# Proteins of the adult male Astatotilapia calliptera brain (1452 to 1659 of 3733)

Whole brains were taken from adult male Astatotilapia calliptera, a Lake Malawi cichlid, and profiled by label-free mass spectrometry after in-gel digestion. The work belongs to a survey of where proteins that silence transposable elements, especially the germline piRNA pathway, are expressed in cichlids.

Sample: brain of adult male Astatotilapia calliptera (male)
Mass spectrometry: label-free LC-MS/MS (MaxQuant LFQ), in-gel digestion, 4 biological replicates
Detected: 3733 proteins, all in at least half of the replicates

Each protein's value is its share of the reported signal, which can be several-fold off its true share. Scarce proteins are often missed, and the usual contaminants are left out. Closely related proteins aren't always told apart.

1452. rgn regucalcin [ENSACLP00000008188.1] — 72 ppm
1453. anxa4 annexin A4 [ENSACLP00000025400.1] — 72 ppm
1454. hdlbpa high density lipoprotein bind [ENSACLP00000038528.1] — 72 ppm
1455. ANK1 ankyrin 1, erythrocytic a [ENSACLP00000036635.1] — 71 ppm
1456. COPS6 COP9 signalosome subunit 6 [ENSACLP00000005690.1] — 71 ppm
1457. ppp2r2ab serine/threonine-protein ph [ENSACLP00000039960.1] — 71 ppm
1458. ENSACLP00000017337.1 FUN14 domain-containing protein 1-like — 71 ppm
1459. zgc:113337 OX-2 membrane glycoprotei [ENSACLP00000006305.1] — 71 ppm
1460. capza1b F-actin-capping protein subu [ENSACLP00000013460.1] — 71 ppm
1461. camk1a calcium/calmodulin-dependent [ENSACLP00000017497.1] — 71 ppm
1462. si:dkey-159f12.2 si:dkey-159f12.2 [ENSACLP00000006383.1] — 71 ppm
1463. slc8a4a sodium/calcium exchanger 1- [ENSACLP00000014182.1] — 71 ppm
1464. ENSACLP00000037229.1 ankyrin 3 — 71 ppm
1465. eif3ha eukaryotic translation initi [ENSACLP00000028106.1] — 71 ppm
1466. rgs17 regulator of G-protein signali [ENSACLP00000033158.1] — 71 ppm
1467. pmm2 phosphomannomutase 2-like [ENSACLP00000007225.1] — 71 ppm
1468. slc27a4 solute carrier family 27 mem [ENSACLP00000032552.1] — 71 ppm
1469. lrrc47 leucine rich repeat containin [ENSACLP00000026076.1] — 70 ppm
1470. ccdc6a coiled-coil domain containing [ENSACLP00000028416.1] — 70 ppm
1471. RAB37 ras-related protein Rab-37-lik [ENSACLP00000036736.1] — 70 ppm
1472. coq9 coenzyme Q9 [ENSACLP00000007121.1] — 70 ppm
1473. sec13 SEC13 homolog, nuclear pore and C [ENSACLP00000024578.1] — 70 ppm
1474. ACYP1 acylphosphatase 1 [ENSACLP00000036036.1] — 70 ppm
1475. rpl3 60S ribosomal protein L3 [ENSACLP00000033274.1] — 70 ppm
1476. AHCYL2 adenosylhomocysteinase like [ENSACLP00000004917.1] — 70 ppm
1477. psme1 proteasome activator subunit 1 [ENSACLP00000024500.1] — 70 ppm
1478. tbcd tubulin folding cofactor D [ENSACLP00000034616.1] — 70 ppm
1479. rbm4.3 RNA-binding protein 4B-like [ENSACLP00000015580.1] — 70 ppm
1480. txndc5 thioredoxin domain containing [ENSACLP00000029488.1] — 70 ppm
1481. rras2 RAS related 2 [ENSACLP00000040133.1] — 69 ppm
1482. myl1 myosin light chain 1, skeletal [ENSACLP00000028363.1] — 69 ppm
1483. COMTD1 catechol-O-methyltransferase d [ENSACLP00000010367.1] — 69 ppm
1484. gyg1a glycogenin-1-like [ENSACLP00000008165.1] — 69 ppm
1485. vbp1 prefoldin subunit 3-like [ENSACLP00000040969.1] — 69 ppm
1486. ewsr1b EWS RNA-binding protein 1b [ENSACLP00000037660.1] — 69 ppm
1487. scgn secretagogin-like [ENSACLP00000019785.1] — 69 ppm
1488. grm2b metabotropic glutamate recepto [ENSACLP00000018559.1] — 68 ppm
1489. rpl7 ribosomal protein L7 [ENSACLP00000036537.1] — 68 ppm
1490. mcama cell surface glycoprotein MUC1 [ENSACLP00000031830.1] — 68 ppm
1491. zmp:0000000846 tenascin-like [ENSACLP00000039475.1] — 68 ppm
1492. ENSACLP00000003783.1 — 68 ppm
1493. TNS1 tensin 1 [ENSACLP00000013344.1] — 68 ppm
1494. ENSACLP00000005770.1 dehydrogenase/reductase SDR family member 11-lik — 68 ppm
1495. tbca tubulin folding cofactor A [ENSACLP00000038712.1] — 68 ppm
1496. magoh protein mago nashi homolog [ENSACLP00000040032.1] — 68 ppm
1497. ENSACLP00000018126.1 ectonucleotide pyrophosphatase/phosphodiesterase f — 68 ppm
1498. nfasca neurofascin [ENSACLP00000000593.1] — 68 ppm
1499. rpl38 ribosomal protein L38 [ENSACLP00000039512.1] — 68 ppm
1500. uba2 ubiquitin-like modifier activating [ENSACLP00000030559.1] — 68 ppm
1501. cat catalase [ENSACLP00000037579.1] — 68 ppm
1502. txnrd2.1 thioredoxin reductase 2 [ENSACLP00000006187.1] — 68 ppm
1503. tsnax translin-associated factor X [ENSACLP00000034333.1] — 68 ppm
1504. si:ch73-12o23.1 lysosomal alpha-gluco [ENSACLP00000008406.1] — 68 ppm
1505. gpm6bb glycoprotein M6B [ENSACLP00000009629.1] — 68 ppm
1506. PDPR pyruvate dehydrogenase phosphat [ENSACLP00000029447.1] — 68 ppm
1507. arl8a ADP-ribosylation factor-like pr [ENSACLP00000017537.1] — 67 ppm
1508. ENSACLP00000016412.1 — 67 ppm
1509. syt3 synaptotagmin 3 [ENSACLP00000035086.1] — 67 ppm
1510. rps25 ribosomal protein S25 [ENSACLP00000002833.1] — 67 ppm
1511. sae1 SUMO1 activating enzyme subunit [ENSACLP00000025657.1] — 67 ppm
1512. ENSACLP00000008378.1 rap guanine nucleotide exchange factor 4-like — 67 ppm
1513. rab21 RAB21, member RAS oncogene fa [ENSACLP00000015886.1] — 67 ppm
1514. si:ch211-168d1.3 ras and Rab interac [ENSACLP00000020972.1] — 67 ppm
1515. galcb galactosylceramidase b [ENSACLP00000011717.1] — 67 ppm
1516. pts 6-pyruvoyltetrahydropterin syntha [ENSACLP00000035389.1] — 66 ppm
1517. GCDH glutaryl-CoA dehydrogenase [ENSACLP00000002572.1] — 66 ppm
1518. anp32a acidic (leucine-rich) nuclear p [ENSACLP00000021827.1] — 66 ppm
1519. arvcfb ARVCF delta catenin family mem [ENSACLP00000006494.1] — 66 ppm
1520. prkacaa cAMP-dependent protein kinas [ENSACLP00000033498.1] — 66 ppm
1521. prkcaa protein kinase C alpha [ENSACLP00000003504.1] — 66 ppm
1522. CDC37 cell division cycle 37 [ENSACLP00000027629.1] — 66 ppm
1523. sept10 septin 10 [ENSACLP00000029015.1] — 66 ppm
1524. mpx myeloid-specific peroxidase [ENSACLP00000026800.1] — 66 ppm
1525. mapre3b microtubule-associated prote [ENSACLP00000040744.1] — 66 ppm
1526. efhd1 EF-hand domain-containing prot [ENSACLP00000034188.1] — 66 ppm
1527. ldhd lactate dehydrogenase D [ENSACLP00000003983.1] — 66 ppm
1528. ubxn6 UBX domain protein 6 [ENSACLP00000008301.1] — 65 ppm
1529. gsk3ab glycogen synthase kinase-3 al [ENSACLP00000038681.1] — 65 ppm
1530. ddhd2 DDHD domain containing 2 [ENSACLP00000002744.1] — 65 ppm
1531. ENSACLP00000003518.1 — 65 ppm
1532. grb2a growth factor receptor bound p [ENSACLP00000027361.1] — 65 ppm
1533. dock7 dedicator of cytokinesis 7 [ENSACLP00000001959.1] — 65 ppm
1534. jupa junction plakoglobin-like [ENSACLP00000028127.1] — 65 ppm
1535. UBQLN4 ubiquilin 4 [ENSACLP00000026901.1] — 65 ppm
1536. cdc42bpab CDC42 binding protein kin [ENSACLP00000011904.1] — 65 ppm
1537. C17orf75 chromosome 17 open reading f [ENSACLP00000001532.1] — 65 ppm
1538. alcamb CD166 antigen homolog [ENSACLP00000014250.1] — 65 ppm
1539. ENSACLP00000030839.1 chondroitin sulfate proteoglycan 5-like — 65 ppm
1540. ENSACLP00000019382.1 alpha-2-macroglobulin-like — 65 ppm
1541. ENSACLP00000004930.1 — 65 ppm
1542. rpl6 ribosomal protein L6 [ENSACLP00000016215.1] — 64 ppm
1543. lrrc4bb leucine-rich repeat-containi [ENSACLP00000014326.1] — 64 ppm
1544. cnr1 cannabinoid receptor 1 [ENSACLP00000037218.1] — 64 ppm
1545. arpc5b actin related protein 2/3 co [ENSACLP00000014558.1] — 64 ppm
1546. ist1 IST1 factor associated with ESC [ENSACLP00000037544.1] — 64 ppm
1547. dnm1b dynamin-1-like [ENSACLP00000013647.1] — 64 ppm
1548. LAMP5 lysosomal associated membrane pr [ENSACLP00000039251.1] — 64 ppm
1549. lin7a lin-7 homolog A, crumbs cell [ENSACLP00000026483.1] — 64 ppm
1550. anp32b acidic (leucine-rich) nuclear [ENSACLP00000033477.1] — 64 ppm
1551. erc2 ELKS/RAB6-interacting/CAST famil [ENSACLP00000028909.1] — 64 ppm
1552. wbp2 WW domain binding protein 2 [ENSACLP00000032171.1] — 64 ppm
1553. si:ch211-215c18.3 [ENSACLP00000021232.1] — 63 ppm
1554. pcsk1 proprotein convertase subtilis [ENSACLP00000018387.1] — 63 ppm
1555. kdsr 3-ketodihydrosphingosine reduct [ENSACLP00000033138.1] — 63 ppm
1556. eif1 eukaryotic translation initiation [ENSACLP00000026317.1] — 63 ppm
1557. ENSACLP00000027820.1 mucin-5AC-like — 63 ppm
1558. si:dkey-32e23.4 dynamin-1-like prote [ENSACLP00000012150.1] — 63 ppm
1559. gclm glutamate-cysteine ligase modifie [ENSACLP00000003930.1] — 63 ppm
1560. ca4a carbonic anhydrase 4-like [ENSACLP00000008603.1] — 63 ppm
1561. nif3l1 NGG1 interacting factor 3 lik [ENSACLP00000014388.1] — 63 ppm
1562. cab39l calcium-binding protein 39-li [ENSACLP00000002219.1] — 63 ppm
1563. ENSACLP00000010549.1 — 63 ppm
1564. ENSACLP00000033739.1 — 63 ppm
1565. zgc:101765 uncharacterized oxidoreduc [ENSACLP00000031611.1] — 63 ppm
1566. hmgn6 high mobility group nucleosome [ENSACLP00000035407.1] — 63 ppm
1567. PCDHAC2 protocadherin alpha-C2-like [ENSACLP00000012211.1] — 63 ppm
1568. fabp11a fatty acid-binding protein, [ENSACLP00000022820.1] — 63 ppm
1569. XPO1 exportin-1 [ENSACLP00000022468.1] — 62 ppm
1570. capns1b calpain small subunit 1-like [ENSACLP00000018549.1] — 62 ppm
1571. pdk1 pyruvate dehydrogenase kinase [ENSACLP00000014253.1] — 62 ppm
1572. pgrmc1 progesterone receptor membran [ENSACLP00000023496.1] — 62 ppm
1573. atp2a2b sarcoplasmic/endoplasmic reti [ENSACLP00000030965.1] — 62 ppm
1574. ENSACLP00000036506.1 protein kinase C delta — 62 ppm
1575. ATP6V0C V-type proton ATPase 16 kDa p [ENSACLP00000015403.1] — 62 ppm
1576. KIF5C kinesin family member 5C [ENSACLP00000021970.1] — 62 ppm
1577. coq7 coenzyme Q7, hydroxylase [ENSACLP00000025019.1] — 62 ppm
1578. fis1 fission, mitochondrial 1 [ENSACLP00000014145.1] — 62 ppm
1579. dync1li2 dynein cytoplasmic 1 light i [ENSACLP00000036928.1] — 62 ppm
1580. prune2 protein prune homolog 2-like [ENSACLP00000001282.1] — 62 ppm
1581. rpl17 ribosomal protein L17 [ENSACLP00000014033.1] — 62 ppm
1582. dlg4b discs large MAGUK scaffold [ENSACLP00000027470.1] — 62 ppm
1583. si:ch73-132f6.5 [ENSACLP00000024038.1] — 62 ppm
1584. ache acetylcholinesterase [ENSACLP00000023018.1] — 62 ppm
1585. dlg4a disks large homolog 4-like [ENSACLP00000025895.1] — 62 ppm
1586. ch25hl3 cholesterol 25-hydroxylase lik [ENSACLP00000003843.1] — 62 ppm
1587. eno2 gamma-enolase [ENSACLP00000022902.1] — 62 ppm
1588. pgam2 phosphoglycerate mutase 2 [ENSACLP00000034560.1] — 61 ppm
1589. actr3b actin related protein 3B [ENSACLP00000025627.1] — 61 ppm
1590. hddc3 HD domain containing 3 [ENSACLP00000011898.1] — 61 ppm
1591. crata carnitine O-acetyltransferase- [ENSACLP00000007601.1] — 61 ppm
1592. FAHD2A fumarylacetoacetate hydrolase [ENSACLP00000017162.1] — 61 ppm
1593. nploc4 NPL4 homolog, ubiquitin recogni [ENSACLP00000030960.1] — 61 ppm
1594. MARK1 serine/threonine-protein kinas [ENSACLP00000017474.1] — 61 ppm
1595. ssbp1 single stranded DNA binding p [ENSACLP00000022461.1] — 61 ppm
1596. ENSACLP00000006866.1 uncharacterized LOC113033504 — 61 ppm
1597. ugdh UDP-glucose 6-dehydrogenase [ENSACLP00000022913.1] — 61 ppm
1598. rpl18 ribosomal protein L18 [ENSACLP00000030919.1] — 61 ppm
1599. ENSACLP00000031861.1 ciliary rootlet coiled-coil, rootletin — 61 ppm
1600. bcam basal cell adhesion molecule ( [ENSACLP00000041093.1] — 61 ppm
1601. fkbp2 FKBP prolyl isomerase 2 [ENSACLP00000039734.1] — 61 ppm
1602. sephs1 selenophosphate synthetase 1 [ENSACLP00000038912.1] — 61 ppm
1603. naxe NAD(P)HX epimerase [ENSACLP00000002681.1] — 60 ppm
1604. gnaia guanine nucleotide-binding pro [ENSACLP00000040040.1] — 60 ppm
1605. ENSACLP00000001056.1 calcium/calmodulin-dependent protein kinase type I — 60 ppm
1606. puf60a poly-U binding splicing factor [ENSACLP00000006703.1] — 60 ppm
1607. ANK2 ankyrin 2 [ENSACLP00000013828.1] — 60 ppm
1608. nudcd1 NudC domain containing 1 [ENSACLP00000000546.1] — 60 ppm
1609. decr1 2,4-dienoyl-CoA reductase 1 [ENSACLP00000024043.1] — 60 ppm
1610. rp2 RP2 activator of ARL3 GTPase [ENSACLP00000029966.1] — 60 ppm
1611. adss2 adenylosuccinate synthetase is [ENSACLP00000033887.1] — 60 ppm
1612. nlgn2a neuroligin 2 [ENSACLP00000027278.1] — 60 ppm
1613. apmap adipocyte plasma membrane asso [ENSACLP00000006031.1] — 59 ppm
1614. rnasekb ribonuclease, RNase K b [ENSACLP00000040056.1] — 59 ppm
1615. chmp2a charged multivesicular body prot [ENSACLP00000035074.1] — 59 ppm
1616. brox BRO1 domain and CAAX motif cont [ENSACLP00000014046.1] — 59 ppm
1617. bri3bp BRI3 binding protein [ENSACLP00000029239.1] — 59 ppm
1618. tmed7 transmembrane emp24 domain-co [ENSACLP00000025876.1] — 59 ppm
1619. myef2 myelin expression factor 2 [ENSACLP00000025979.1] — 59 ppm
1620. asrgl1 asparaginase and isoaspartyl pe [ENSACLP00000021644.1] — 59 ppm
1621. ENSACLP00000030645.1 catenin beta-1-like — 59 ppm
1622. dcps decapping enzyme, scavenger [ENSACLP00000031988.1] — 59 ppm
1623. nudt5 nudix (nucleoside diphosphate [ENSACLP00000006401.1] — 59 ppm
1624. atp2a1l sarcoplasmic/endoplasmic ret [ENSACLP00000015061.1] — 59 ppm
1625. rab5b RAB5B, member RAS oncogene fam [ENSACLP00000035455.1] — 59 ppm
1626. astn1 astrotactin 1 [ENSACLP00000006402.1] — 59 ppm
1627. fbxo41 F-box protein 41 [ENSACLP00000030947.1] — 59 ppm
1628. sarnp SAP domain containing ribonucle [ENSACLP00000024211.1] — 58 ppm
1629. zgc:109949 riboflavin-binding protein [ENSACLP00000000617.1] — 58 ppm
1630. dpp9 dipeptidyl peptidase 9-like [ENSACLP00000034099.1] — 58 ppm
1631. rps15a ribosomal protein S15a [ENSACLP00000025378.1] — 58 ppm
1632. map2k4a mitogen-activated protein kina [ENSACLP00000030108.1] — 58 ppm
1633. SDHB succinate dehydrogenase [ENSACLP00000032016.1] — 58 ppm
1634. cdipt CDP-diacylglycerol--inositol 3-p [ENSACLP00000025463.1] — 58 ppm
1635. ENSACLP00000004784.1 calcium/calmodulin-dependent protein kinase type — 58 ppm
1636. slc8a4b sodium/calcium exchanger 1-li [ENSACLP00000031809.1] — 58 ppm
1637. ENSACLP00000034875.1 zyxin — 58 ppm
1638. coq5 coenzyme Q5, methyltransferase [ENSACLP00000034887.1] — 58 ppm
1639. scn2b sodium voltage-gated channel b [ENSACLP00000007048.1] — 58 ppm
1640. chmp3 charged multivesicular body p [ENSACLP00000031833.1] — 58 ppm
1641. ENSACLP00000015200.1 elongin-B-like — 58 ppm
1642. cd81b CD81 antigen-like [ENSACLP00000016975.1] — 57 ppm
1643. ddx6 DEAD-box helicase 6 [ENSACLP00000032748.1] — 57 ppm
1644. arhgef7a Rho guanine nucleotide exc [ENSACLP00000001858.1] — 57 ppm
1645. ENSACLP00000032958.1 actin-related protein 2/3 complex subunit 5-like — 57 ppm
1646. gap43 neuromodulin-like [ENSACLP00000015826.1] — 57 ppm
1647. adad1 adenosine deaminase domain contai [ENSACLP00000020498.1] — 57 ppm
1648. ttc7b tetratricopeptide repeat domai [ENSACLP00000036945.1] — 57 ppm
1649. ENSACLP00000013998.1 — 57 ppm
1650. ENSACLP00000006259.1 — 57 ppm
1651. rpl31 ribosomal protein L31 [ENSACLP00000041460.1] — 57 ppm
1652. bckdk branched chain keto acid dehyd [ENSACLP00000032043.1] — 57 ppm
1653. hyou1 hypoxia up-regulated 1 [ENSACLP00000006452.1] — 57 ppm
1654. prxl2b peroxiredoxin like 2B [ENSACLP00000023128.1] — 57 ppm
1655. gale UDP-galactose-4-epimerase [ENSACLP00000028574.1] — 57 ppm
1656. SIPA1 signal-induced proliferation-a [ENSACLP00000022673.1] — 56 ppm
1657. rpe ribulose-phosphate 3-epimerase [ENSACLP00000008087.1] — 56 ppm
1658. aspscr1 ASPSCR1 tether for SLC2A4, UBX [ENSACLP00000029202.1] — 56 ppm
1659. zgc:92912 [ENSACLP00000035872.1] — 56 ppm